**RPS12 (Small ribosomal subunit protein eS12), Bos taurus [Q76I81]**

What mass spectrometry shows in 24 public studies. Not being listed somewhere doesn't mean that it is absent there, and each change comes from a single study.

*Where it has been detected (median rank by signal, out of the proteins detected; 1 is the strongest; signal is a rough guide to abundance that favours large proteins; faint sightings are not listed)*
* granulosa cells | no. 89 of 4100 (1 study)
* testis | no. 210 of 4400 (1 study)
* endometrial epithelial cells | no. 140 of 1700 (1 study)
* corpus luteum | no. 160 of 1700 (1 study)
* submandibular gland | no. 440 of 3100 (1 study)
* MDBK cells | no. 450 of 3100 (1 study)
* MDBK cells (Bos taurus with Caprine alphaherpesvirus 1) | no. 460 of 3100 (1 study)
* cumulus cells | no. 400 of 2100 (1 study)
* anterior pituitary | no. 650 of 3800 (1 study)
* oocytes | no. 280 of 700 (2 studies, 180 to 380)
* rumen epithelium | no. 610 of 3000 (1 study)
* blastocyst | no. 560 of 2200 (2 studies, 500 to 610)
* soft palate epithelial cells (Bos taurus with Foot-and-mouth disease virus) | no. 640 of 2400 (1 study)
* liver | no. 390 of 720 (1 study)
* peripheral blood lymphocytes | no. 640 of 1900 (1 study)
* arcuate nucleus | no. 1100 of 4300 (1 study)
* skeletal muscle | no. 620 of 940 (1 study)
* cerebral cortex | no. 780 of 1200 (1 study)
* myoblasts | no. 1800 of 4800 (1 study)
* 8-12 cell embryo | no. 1000 of 1600 (1 study)
* kidney | no. 2000 of 5200 (1 study)

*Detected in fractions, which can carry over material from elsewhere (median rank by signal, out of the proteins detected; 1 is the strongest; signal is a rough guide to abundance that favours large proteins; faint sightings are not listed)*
* ovarian cortex, decellularized extracellular matrix | no. 320 of 1900 (1 study)
* ovarian medulla, decellularized extracellular matrix | no. 350 of 2200 (1 study)
* endometrium, decellularized extracellular matrix | no. 360 of 1900 (1 study)
* oviduct, decellularized extracellular matrix | no. 470 of 2500 (1 study)
* uterine fluid, extracellular vesicles | no. 520 of 2100 (1 study)

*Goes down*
* pregnancy month >7 vs month 1-2 [corpus luteum of German Fleckvieh dairy cows]: 2-fold (n=8)

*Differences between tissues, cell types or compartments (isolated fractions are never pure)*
* outer cortex region 1 vs outer cortex region 2 [insoluble fraction of lens cortex fiber cells from bovine lenses]: 1.7-fold higher (n=4)
* outer cortex region 1 vs outer cortex region 2 [soluble fraction of lens cortex fiber cells from bovine lenses]: 2.2-fold higher (n=4)